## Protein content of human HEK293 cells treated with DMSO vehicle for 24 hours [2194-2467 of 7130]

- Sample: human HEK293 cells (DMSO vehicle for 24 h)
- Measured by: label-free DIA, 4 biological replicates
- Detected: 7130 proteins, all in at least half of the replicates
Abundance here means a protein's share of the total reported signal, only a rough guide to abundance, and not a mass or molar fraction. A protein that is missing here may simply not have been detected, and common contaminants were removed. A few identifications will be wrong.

| rank | gene | accession | name | abundance (ppm) |
| --- | --- | --- | --- | --- |
| 2194 | METAP2 | P50579 | Methionine aminopeptidase 2 | 73 |
| 2195 | RAD50 | Q92878 | DNA repair protein RAD50 | 73 |
| 2196 | MCAT | Q8IVS2 | Malonyl-CoA-acyl carrier protein transacylase, mitochondrial | 73 |
| 2197 | LIMS1 | P48059 | LIM and senescent cell antigen-like-containing domain protein 1 | 73 |
| 2198 | NAA35 | Q5VZE5 | N-alpha-acetyltransferase 35, NatC auxiliary subunit | 73 |
| 2199 | RAB33B/RAB33A | Q9H082 | Ras-related protein Rab-33B | 73 |
| 2200 | NDUFAF7 | Q7L592 | Protein arginine methyltransferase NDUFAF7, mitochondrial | 73 |
| 2201 | NPLOC4 | Q8TAT6 | Nuclear protein localization protein 4 homolog | 73 |
| 2202 | EXOSC8 | Q96B26 | Exosome complex component RRP43 | 73 |
| 2203 | HINT2 | Q9BX68 | Adenosine 5'-monophosphoramidase HINT2 | 73 |
| 2204 | GPD2 | P43304 | Glycerol-3-phosphate dehydrogenase, mitochondrial | 73 |
| 2205 | CEP170 | Q5SW79 | Centrosomal protein of 170 kDa | 73 |
| 2206 | RBM15 | Q96T37 | RNA-binding protein 15 | 73 |
| 2207 | CHRAC1 | Q9NRG0 | Chromatin accessibility complex protein 1 | 73 |
| 2208 | BCAS2 | O75934 | Pre-mRNA-splicing factor SPF27 | 73 |
| 2209 | TSPO | P30536 | Translocator protein | 73 |
| 2210 | IPO11 | Q9UI26 | Importin-11 | 73 |
| 2211 | SMARCE1 | Q969G3 | SWI/SNF-related matrix-associated actin-dependent regulator of chromatin subfamily E member 1 | 73 |
| 2212 | KIF11 | P52732 | Kinesin-like protein KIF11 | 72 |
| 2213 | MAP2K6 | P52564 | Dual specificity mitogen-activated protein kinase kinase 6 | 72 |
| 2214 | CTSC | P53634 | Dipeptidyl peptidase 1 | 72 |
| 2215 | RNASEH2B | Q5TBB1 | Ribonuclease H2 subunit B | 72 |
| 2216 | NCOA5 | Q9HCD5 | Nuclear receptor coactivator 5 | 72 |
| 2217 | OCIAD1 | Q9NX40 | OCIA domain-containing protein 1 | 72 |
| 2218 | GMPR2 | Q9P2T1 | GMP reductase 2 | 72 |
| 2219 | RIF1 | Q5UIP0 | Telomere-associated protein RIF1 | 72 |
| 2220 | KDM3B | Q7LBC6 | Lysine-specific demethylase 3B | 72 |
| 2221 | HEXA | P06865 | Beta-hexosaminidase subunit alpha | 72 |
| 2222 | SPNS1 | Q9H2V7 | Protein spinster homolog 1 | 72 |
| 2223 | MRPL3 | P09001 | Large ribosomal subunit protein uL3m | 72 |
| 2224 | ATP6V1C2/ATP6V1C1 | Q8NEY4 | V-type proton ATPase subunit C 2 | 72 |
| 2225 | PRC1 | O43663 | Protein regulator of cytokinesis 1 | 72 |
| 2226 | CAMSAP3 | Q9P1Y5 | Calmodulin-regulated spectrin-associated protein 3 | 72 |
| 2227 | POLR2B | P30876 | DNA-directed RNA polymerase II subunit RPB2 | 72 |
| 2228 | ASPH | Q12797 | Aspartyl/asparaginyl beta-hydroxylase | 72 |
| 2229 | CSTF1 | Q05048 | Cleavage stimulation factor subunit 1 | 71 |
| 2230 | NUCB2 | P80303 | Nucleobindin-2 | 71 |
| 2231 | MRPL17 | Q9NRX2 | Large ribosomal subunit protein bL17m | 71 |
| 2232 | ARRB2 | P32121 | Beta-arrestin-2 | 71 |
| 2233 | PICALM | Q13492 | Phosphatidylinositol-binding clathrin assembly protein | 71 |
| 2234 | DERPC | P0CG12 | Decreased expression in renal and prostate cancer protein | 71 |
| 2235 | PM20D2 | Q8IYS1 | Xaa-Arg dipeptidase | 71 |
| 2236 | SNX27 | Q96L92 | Sorting nexin-27 | 71 |
| 2237 | BAG2 | O95816 | BAG family molecular chaperone regulator 2 | 71 |
| 2238 | IRAK1 | P51617 | Interleukin-1 receptor-associated kinase 1 | 71 |
| 2239 | PAFAH1B2 | P68402 | Platelet-activating factor acetylhydrolase IB subunit alpha2 | 71 |
| 2240 | SNX1 | Q13596 | Sorting nexin-1 | 71 |
| 2241 | ACACA | Q13085 | Acetyl-CoA carboxylase 1 | 71 |
| 2242 | EHD4/EHD3 | Q9H223 | EH domain-containing protein 4 | 71 |
| 2243 | MRPS6 | P82932 | Small ribosomal subunit protein bS6m | 71 |
| 2244 | STAT1 | P42224 | Signal transducer and activator of transcription 1-alpha/beta | 71 |
| 2245 | MRPS5 | P82675 | Small ribosomal subunit protein uS5m | 71 |
| 2246 | ARG2 | P78540 | Arginase-2, mitochondrial | 71 |
| 2247 | BUD23 | O43709 | 18S rRNA (guanine-N(7))-methyltransferase | 71 |
| 2248 | OSTF1 | Q92882 | Osteoclast-stimulating factor 1 | 71 |
| 2249 | TBCC | Q15814 | Tubulin-specific chaperone C | 71 |
| 2250 | ARMC6 | Q6NXE6 | Armadillo repeat-containing protein 6 | 71 |
| 2251 | IRF3 | Q14653 | Interferon regulatory factor 3 | 71 |
| 2252 | ATAD3A | Q9NVI7 | ATPase family AAA domain-containing protein 3A | 71 |
| 2253 | TRUB1 | Q8WWH5 | Pseudouridylate synthase TRUB1 | 71 |
| 2254 | SMG6 | Q86US8 | Telomerase-binding protein EST1A | 71 |
| 2255 | PPP4R3A/PPP4R3B | Q6IN85 | Serine/threonine-protein phosphatase 4 regulatory subunit 3A | 71 |
| 2256 | NAGK | Q9UJ70 | N-acetyl-D-glucosamine kinase | 71 |
| 2257 | MTCH1 | Q9NZJ7 | Mitochondrial carrier homolog 1 | 71 |
| 2258 | CADM1 | Q9BY67 | Cell adhesion molecule 1 | 71 |
| 2259 | MRPS26 | Q9BYN8 | Small ribosomal subunit protein mS26 | 71 |
| 2260 | BAZ2A | Q9UIF9 | Bromodomain adjacent to zinc finger domain protein 2A | 71 |
| 2261 | MRPS23 | Q9Y3D9 | Small ribosomal subunit protein mS23 | 71 |
| 2262 | SLX9 | Q9NSI2 | Ribosome biogenesis protein SLX9 homolog | 71 |
| 2263 | MGAT2 | Q10469 | Alpha-1,6-mannosyl-glycoprotein 2-beta-N-acetylglucosaminyltransferase | 71 |
| 2264 | PLAA | Q9Y263 | Phospholipase A-2-activating protein | 70 |
| 2265 | FAM98B | Q52LJ0 | Protein FAM98B | 70 |
| 2266 | BAX | Q07812 | Apoptosis regulator BAX | 70 |
| 2267 | UGDH | O60701 | UDP-glucose 6-dehydrogenase | 70 |
| 2268 | NUDT19 | A8MXV4 | Acyl-coenzyme A diphosphatase NUDT19 | 70 |
| 2269 | MRPS24 | Q96EL2 | Small ribosomal subunit protein uS3m | 70 |
| 2270 | MORF4L1 | Q9UBU8 | Mortality factor 4-like protein 1 | 70 |
| 2271 | CMTR1 | Q8N1G2 | Cap-specific mRNA (nucleoside-2'-O-)-methyltransferase 1 | 70 |
| 2272 | ALDH5A1 | P51649 | Succinate-semialdehyde dehydrogenase, mitochondrial | 70 |
| 2273 | KYAT1 | Q16773 | Kynurenine--oxoglutarate transaminase 1 | 70 |
| 2274 | LIG1 | P18858 | DNA ligase 1 | 70 |
| 2275 | SCARB1 | Q8WTV0 | Scavenger receptor class B member 1 | 70 |
| 2276 | POLD2 | P49005 | DNA polymerase delta subunit 2 | 70 |
| 2277 | MRPS31 | Q92665 | Small ribosomal subunit protein mS31 | 70 |
| 2278 | GTF2A2 | P52657 | Transcription initiation factor IIA subunit 2 | 70 |
| 2279 | FAIM | Q9NVQ4 | Fas apoptotic inhibitory molecule 1 | 70 |
| 2280 | AGTRAP | Q6RW13 | Type-1 angiotensin II receptor-associated protein | 70 |
| 2281 | BLM | P54132 | RecQ-like DNA helicase BLM | 70 |
| 2282 | CPT2 | P23786 | Carnitine O-palmitoyltransferase 2, mitochondrial | 70 |
| 2283 | NIT1 | Q86X76 | Deaminated glutathione amidase | 70 |
| 2284 | EXOC6 | Q8TAG9 | Exocyst complex component 6 | 70 |
| 2285 | PCBP3 | P57721 | Poly(rC)-binding protein 3 | 70 |
| 2286 | LRRFIP1 | Q32MZ4 | Leucine-rich repeat flightless-interacting protein 1 | 70 |
| 2287 | CNOT2 | Q9NZN8 | CCR4-NOT transcription complex subunit 2 | 70 |
| 2288 | EPS15L1 | Q9UBC2 | Epidermal growth factor receptor substrate 15-like 1 | 70 |
| 2289 | TELO2 | Q9Y4R8 | Telomere length regulation protein TEL2 homolog | 70 |
| 2290 | ATP13A1 | Q9HD20 | Endoplasmic reticulum transmembrane helix translocase | 70 |
| 2291 | BPTF | Q12830 | Nucleosome-remodeling factor subunit BPTF | 70 |
| 2292 | WASF1 | Q92558 | Actin-binding protein WASF1 | 69 |
| 2293 | EARS2 | Q5JPH6 | Nondiscriminating glutamyl-tRNA synthetase EARS2, mitochondrial | 69 |
| 2294 | ANKFY1 | Q9P2R3 | Rabankyrin-5 | 69 |
| 2295 | CORO7 | P57737 | Coronin-7 | 69 |
| 2296 | RNASEH2C | Q8TDP1 | Ribonuclease H2 subunit C | 69 |
| 2297 | SNX17 | Q15036 | Sorting nexin-17 | 69 |
| 2298 | TFIP11 | Q9UBB9 | Tuftelin-interacting protein 11 | 69 |
| 2299 | SENP3 | Q9H4L4 | Sentrin-specific protease 3 | 69 |
| 2300 | CETN2 | P41208 | Centrin-2 | 69 |
| 2301 | PNO1 | Q9NRX1 | RNA-binding protein PNO1 | 69 |
| 2302 | STAU1 | O95793 | Double-stranded RNA-binding protein Staufen homolog 1 | 69 |
| 2303 | PFDN4 | Q9NQP4 | Prefoldin subunit 4 | 69 |
| 2304 | XYLB | O75191 | Xylulose kinase | 69 |
| 2305 | GATAD2A | Q86YP4 | Transcriptional repressor p66-alpha | 69 |
| 2306 | MAVS | Q7Z434 | Mitochondrial antiviral-signaling protein | 69 |
| 2307 | ARPIN | Q7Z6K5 | Arpin | 69 |
| 2308 | ZBTB1 | Q9Y2K1 | Zinc finger and BTB domain-containing protein 1 | 69 |
| 2309 | ERI3 | O43414 | ERI1 exoribonuclease 3 | 69 |
| 2310 | MARK2 | Q7KZI7 | Serine/threonine-protein kinase MARK2 | 69 |
| 2311 | GTF3C3 | Q9Y5Q9 | General transcription factor 3C polypeptide 3 | 69 |
| 2312 | PANK4 | Q9NVE7 | 4'-phosphopantetheine phosphatase | 69 |
| 2313 | SCO2 | O43819 | Protein SCO2 homolog, mitochondrial | 69 |
| 2314 | F11R | Q9Y624 | Junctional adhesion molecule A | 69 |
| 2315 | DERL1 | Q9BUN8 | Derlin-1 | 69 |
| 2316 | LEMD3 | Q9Y2U8 | Inner nuclear membrane protein Man1 | 69 |
| 2317 | KRR1 | Q13601 | KRR1 small subunit processome component homolog | 69 |
| 2318 | BABAM2 | Q9NXR7 | BRISC and BRCA1-A complex member 2 | 69 |
| 2319 | CAMLG | P49069 | Guided entry of tail-anchored proteins factor CAMLG | 69 |
| 2320 | CHLSN | Q9BRJ6 | Protein cholesin | 69 |
| 2321 | PTRH2 | Q9Y3E5 | Peptidyl-tRNA hydrolase 2, mitochondrial | 69 |
| 2322 | NTHL1 | P78549 | Endonuclease III-like protein 1 | 69 |
| 2323 | GINS3 | Q9BRX5 | DNA replication complex GINS protein PSF3 | 68 |
| 2324 | UBR7 | Q8N806 | Putative E3 ubiquitin-protein ligase UBR7 | 68 |
| 2325 | GRPEL2 | Q8TAA5 | GrpE protein homolog 2, mitochondrial | 68 |
| 2326 | SEC11C | Q9BY50 | Signal peptidase complex catalytic subunit SEC11C | 68 |
| 2327 | NELFA | Q9H3P2 | Negative elongation factor A | 68 |
| 2328 | VAMP7 | P51809 | Vesicle-associated membrane protein 7 | 68 |
| 2329 | DKC1 | O60832 | H/ACA ribonucleoprotein complex subunit DKC1 | 68 |
| 2330 | TCEAL4 | Q96EI5 | Transcription elongation factor A protein-like 4 | 68 |
| 2331 | ZNF706 | Q9Y5V0 | Zinc finger protein 706 | 68 |
| 2332 | ZFR | Q96KR1 | Zinc finger RNA-binding protein | 68 |
| 2333 | TIMMDC1 | Q9NPL8 | Complex I assembly factor TIMMDC1, mitochondrial | 68 |
| 2334 | MAP2K4 | P45985 | Dual specificity mitogen-activated protein kinase kinase 4 | 68 |
| 2335 | AGO3/AGO1/AGO4/… | Q9H9G7 | Protein argonaute-3 | 68 |
| 2336 | KAT2A | Q92830 | Histone acetyltransferase KAT2A | 68 |
| 2337 | ATP6V0C | P27449 | V-type proton ATPase 16 kDa proteolipid subunit c | 68 |
| 2338 | PPM1A | P35813 | Protein phosphatase 1A | 68 |
| 2339 | BBX | Q8WY36 | HMG box transcription factor BBX | 68 |
| 2340 | EIF2B5 | Q13144 | Translation initiation factor eIF2B subunit epsilon | 68 |
| 2341 | DYNC1LI2 | O43237 | Cytoplasmic dynein 1 light intermediate chain 2 | 68 |
| 2342 | DDX27 | Q96GQ7 | Probable ATP-dependent RNA helicase DDX27 | 67 |
| 2343 | UBL4A | P11441 | Ubiquitin-like protein 4A | 67 |
| 2344 | MAP1LC3B/MAP1LC3B2 | Q9GZQ8 | Microtubule-associated protein 1 light chain 3 beta | 67 |
| 2345 | PAAF1 | Q9BRP4 | Proteasomal ATPase-associated factor 1 | 67 |
| 2346 | AKT1S1 | Q96B36 | Proline-rich AKT1 substrate 1 | 67 |
| 2347 | DBR1 | Q9UK59 | Lariat debranching enzyme | 67 |
| 2348 | MMUT | P22033 | Methylmalonyl-CoA mutase, mitochondrial | 67 |
| 2349 | COX15 | Q7KZN9 | Heme A synthase COX15 | 67 |
| 2350 | TSG101 | Q99816 | Tumor susceptibility gene 101 protein | 67 |
| 2351 | CYB5R1 | Q9UHQ9 | NADH-cytochrome b5 reductase 1 | 67 |
| 2352 | ZKSCAN4/ZKSCAN3 | Q969J2 | Zinc finger protein with KRAB and SCAN domains 4 | 67 |
| 2353 | PDLIM5 | Q96HC4 | PDZ and LIM domain protein 5 | 67 |
| 2354 | ORC2 | Q13416 | Origin recognition complex subunit 2 | 67 |
| 2355 | UBE2Q1 | Q7Z7E8 | Ubiquitin-conjugating enzyme E2 Q1 | 67 |
| 2356 | NAA25 | Q14CX7 | N-alpha-acetyltransferase 25, NatB auxiliary subunit | 67 |
| 2357 | KLC1/KLC2 | Q07866 | Kinesin light chain 1 | 67 |
| 2358 | ARPC5L | Q9BPX5 | Actin-related protein 2/3 complex subunit 5-like protein | 67 |
| 2359 | OTUD6B | Q8N6M0 | Deubiquitinase OTUD6B | 67 |
| 2360 | PIGA | P37287 | Phosphatidylinositol N-acetylglucosaminyltransferase subunit A | 67 |
| 2361 | RWDD1 | Q9H446 | RWD domain-containing protein 1 | 67 |
| 2362 | CMAS | Q8NFW8 | N-acylneuraminate cytidylyltransferase | 67 |
| 2363 | POLR3B | Q9NW08 | DNA-directed RNA polymerase III subunit RPC2 | 66 |
| 2364 | CCDC137 | Q6PK04 | Coiled-coil domain-containing protein 137 | 66 |
| 2365 | PPM1F | P49593 | Protein phosphatase 1F | 66 |
| 2366 | PPIE | Q9UNP9 | Peptidyl-prolyl cis-trans isomerase E | 66 |
| 2367 | CPSF2 | Q9P2I0 | Cleavage and polyadenylation specificity factor subunit 2 | 66 |
| 2368 | GTPBP4 | Q9BZE4 | GTP-binding protein 4 | 66 |
| 2369 | CTSB | P07858 | Cathepsin B | 66 |
| 2370 | DCK | P27707 | Deoxycytidine kinase | 66 |
| 2371 | ARGLU1 | Q9NWB6 | Arginine and glutamate-rich protein 1 | 66 |
| 2372 | TMOD3 | Q9NYL9 | Tropomodulin-3 | 66 |
| 2373 | GCLC | P48506 | Glutamate--cysteine ligase catalytic subunit | 66 |
| 2374 | DLGAP5 | Q15398 | Disks large-associated protein 5 | 66 |
| 2375 | PYM1 | Q9BRP8 | Partner of Y14 and mago | 66 |
| 2376 | ELMOD2 | Q8IZ81 | ELMO domain-containing protein 2 | 66 |
| 2377 | PPP2R1B | P30154 | Serine/threonine-protein phosphatase 2A 65 kDa regulatory subunit A beta isoform | 66 |
| 2378 | PPCS | Q9HAB8 | Phosphopantothenate--cysteine ligase | 66 |
| 2379 | EMC7 | Q9NPA0 | Endoplasmic reticulum membrane protein complex subunit 7 | 66 |
| 2380 | FMR1 | Q06787 | Fragile X messenger ribonucleoprotein 1 | 66 |
| 2381 | NR2F2/NR2F1 | P24468 | COUP transcription factor 2 | 66 |
| 2382 | MMS19 | Q96T76 | MMS19 nucleotide excision repair protein homolog | 66 |
| 2383 | MOB1B/MOB1A | Q7L9L4 | MOB kinase activator 1B | 66 |
| 2384 | FAHD2A/FAHD2B | Q96GK7 | Oxaloacetate tautomerase FAHD2A, mitochondrial | 66 |
| 2385 | AUTS2 | Q8WXX7 | Autism susceptibility gene 2 protein | 66 |
| 2386 | CHMP1B | Q7LBR1 | Charged multivesicular body protein 1b | 66 |
| 2387 | POLR2F | P61218 | DNA-directed RNA polymerases I, II, and III subunit RPABC2 | 66 |
| 2388 | NUP153 | P49790 | Nuclear pore complex protein Nup153 | 66 |
| 2389 | NOL7 | Q9UMY1 | U3 small nucleolar RNA-associated protein NOL7 | 66 |
| 2390 | PODXL | O00592 | Podocalyxin | 66 |
| 2391 | SCLY | Q96I15 | Selenocysteine lyase | 66 |
| 2392 | GOPC | Q9HD26 | Golgi-associated PDZ and coiled-coil motif-containing protein | 66 |
| 2393 | STIM1 | Q13586 | Stromal interaction molecule 1 | 65 |
| 2394 | ATXN2 | Q99700 | Ataxin-2 | 65 |
| 2395 | MRM3 | Q9HC36 | rRNA methyltransferase 3, mitochondrial | 65 |
| 2396 | PAM16 | Q9Y3D7 | Mitochondrial import inner membrane translocase subunit TIM16 | 65 |
| 2397 | YTHDC2 | Q9H6S0 | 3'-5' RNA helicase YTHDC2 | 65 |
| 2398 | LAS1L | Q9Y4W2 | Ribosomal biogenesis protein LAS1L | 65 |
| 2399 | MBNL1/MBNL3 | Q9NR56 | Muscleblind-like protein 1 | 65 |
| 2400 | CAMK2D | Q13557 | Calcium/calmodulin-dependent protein kinase type II subunit delta | 65 |
| 2401 | NFU1 | Q9UMS0 | NFU1 iron-sulfur cluster scaffold homolog, mitochondrial | 65 |
| 2402 | PAIP1 | Q9H074 | Polyadenylate-binding protein-interacting protein 1 | 65 |
| 2403 | SLC35B2 | Q8TB61 | Adenosine 3'-phospho 5'-phosphosulfate transporter 1 | 65 |
| 2404 | PREPL | Q4J6C6 | Prolyl endopeptidase-like | 65 |
| 2405 | MRPL20 | Q9BYC9 | Large ribosomal subunit protein bL20m | 65 |
| 2406 | WASHC5 | Q12768 | WASH complex subunit 5 | 65 |
| 2407 | CPPED1 | Q9BRF8 | Serine/threonine-protein phosphatase CPPED1 | 65 |
| 2408 | SHPK | Q9UHJ6 | Sedoheptulokinase | 65 |
| 2409 | DCP1A | Q9NPI6 | mRNA-decapping enzyme 1A | 65 |
| 2410 | CCS | O14618 | Copper chaperone for superoxide dismutase | 65 |
| 2411 | NDUFA9 | Q16795 | NADH dehydrogenase [ubiquinone] 1 alpha subcomplex subunit 9, mitochondrial | 65 |
| 2412 | CSNK1A1L/CSNK1A1 | Q8N752 | Casein kinase I isoform alpha-like | 65 |
| 2413 | COPS7B | Q9H9Q2 | COP9 signalosome complex subunit 7b | 65 |
| 2414 | PELO | Q9BRX2 | Protein pelota homolog | 65 |
| 2415 | ZNF703 | Q9H7S9 | Zinc finger protein 703 | 65 |
| 2416 | TMEM11 | P17152 | Transmembrane protein 11, mitochondrial | 65 |
| 2417 | ORC6 | Q9Y5N6 | Origin recognition complex subunit 6 | 65 |
| 2418 | DECR1 | Q16698 | 2,4-dienoyl-CoA reductase [(3E)-enoyl-CoA-producing], mitochondrial | 65 |
| 2419 | NCOA6 | Q14686 | Nuclear receptor coactivator 6 | 65 |
| 2420 | AAMDC | Q9H7C9 | Mth938 domain-containing protein | 65 |
| 2421 | PIP5K1A/PIP5K1C/PIPSL | Q99755 | Phosphatidylinositol 4-phosphate 5-kinase type-1 alpha | 64 |
| 2422 | TIMM23 | O14925 | Mitochondrial import inner membrane translocase subunit Tim23 | 64 |
| 2423 | CTSL | P07711 | Procathepsin L | 64 |
| 2424 | ZWINT | O95229 | Outer kinetochore KNL1 complex subunit ZWINT | 64 |
| 2425 | CBX1 | P83916 | Chromobox protein homolog 1 | 64 |
| 2426 | SMARCA4/SMARCA2 | P51532 | SWI/SNF-related matrix-associated actin-dependent regulator of chromatin subfamily A member 4 | 64 |
| 2427 | POLR2A | P24928 | DNA-directed RNA polymerase II subunit RPB1 | 64 |
| 2428 | SARS2 | Q9NP81 | Serine--tRNA ligase, mitochondrial | 64 |
| 2429 | RPS6KB1 | P23443 | Ribosomal protein S6 kinase beta-1 | 64 |
| 2430 | ALCAM | Q13740 | CD166 antigen | 64 |
| 2431 | LACTB2 | Q53H82 | Endoribonuclease LACTB2 | 64 |
| 2432 | ABHD11 | Q8NFV4 | sn-1-specific diacylglycerol lipase ABHD11 | 64 |
| 2433 | PTCD3 | Q96EY7 | Small ribosomal subunit protein mS39 | 64 |
| 2434 | EMC2 | Q15006 | ER membrane protein complex subunit 2 | 64 |
| 2435 | ARPC1B | O15143 | Actin-related protein 2/3 complex subunit 1B | 64 |
| 2436 | AGFG1 | P52594 | Arf-GAP domain and FG repeat-containing protein 1 | 64 |
| 2437 | PHAX | Q9H814 | Phosphorylated adapter RNA export protein | 64 |
| 2438 | SEC16A | O15027 | Protein transport protein Sec16A | 64 |
| 2439 | WDR6 | Q9NNW5 | tRNA (34-2'-O)-methyltransferase regulator WDR6 | 64 |
| 2440 | BAG3 | O95817 | BAG family molecular chaperone regulator 3 | 64 |
| 2441 | NKAP | Q8N5F7 | NF-kappa-B-activating protein | 64 |
| 2442 | SUMF2 | Q8NBJ7 | Inactive C-alpha-formylglycine-generating enzyme 2 | 64 |
| 2443 | TRAPPC5 | Q8IUR0 | Trafficking protein particle complex subunit 5 | 64 |
| 2444 | MRPL40 | Q9NQ50 | Large ribosomal subunit protein mL40 | 64 |
| 2445 | LANCL2 | Q9NS86 | LanC-like protein 2 | 64 |
| 2446 | MRPL1 | Q9BYD6 | Large ribosomal subunit protein uL1m | 64 |
| 2447 | GMPPA | Q96IJ6 | Mannose-1-phosphate guanylyltransferase regulatory subunit alpha | 64 |
| 2448 | ELP2 | Q6IA86 | Elongator complex protein 2 | 64 |
| 2449 | ARID3B | Q8IVW6 | AT-rich interactive domain-containing protein 3B | 63 |
| 2450 | EPB41L3 | Q9Y2J2 | Band 4.1-like protein 3 | 63 |
| 2451 | COQ8A | Q8NI60 | Atypical kinase COQ8A, mitochondrial | 63 |
| 2452 | PDXDC1/PDXDC2P | Q6P996 | Pyridoxal-dependent decarboxylase domain-containing protein 1 | 63 |
| 2453 | MPC1 | Q9Y5U8 | Mitochondrial pyruvate carrier 1 | 63 |
| 2454 | LIN28B | Q6ZN17 | Protein lin-28 homolog B | 63 |
| 2455 | METTL2B/METTL2A | Q6P1Q9 | tRNA N(3)-cytidine methyltransferase METTL2B | 63 |
| 2456 | PLK1 | P53350 | Serine/threonine-protein kinase PLK1 | 63 |
| 2457 | SNTB2 | Q13425 | Beta-2-syntrophin | 63 |
| 2458 | NHP2 | Q9NX24 | H/ACA ribonucleoprotein complex subunit 2 | 63 |
| 2459 | ARMCX3 | Q9UH62 | Armadillo repeat-containing X-linked protein 3 | 63 |
| 2460 | RTCA | O00442 | RNA 3'-terminal phosphate cyclase | 63 |
| 2461 | EMC4 | Q5J8M3 | ER membrane protein complex subunit 4 | 63 |
| 2462 | SCYL1 | Q96KG9 | N-terminal kinase-like protein | 63 |
| 2463 | CXorf38 | Q8TB03 | Uncharacterized protein CXorf38 | 63 |
| 2464 | GHDC | Q8N2G8 | GH3 domain-containing protein | 63 |
| 2465 | PTPRF | P10586 | Receptor-type tyrosine-protein phosphatase F | 63 |
| 2466 | CHCHD2/CHCHD2P9 | Q9Y6H1 | Coiled-coil-helix-coiled-coil-helix domain-containing protein 2 | 63 |
| 2467 | HIKESHI | Q53FT3 | Protein Hikeshi | 63 |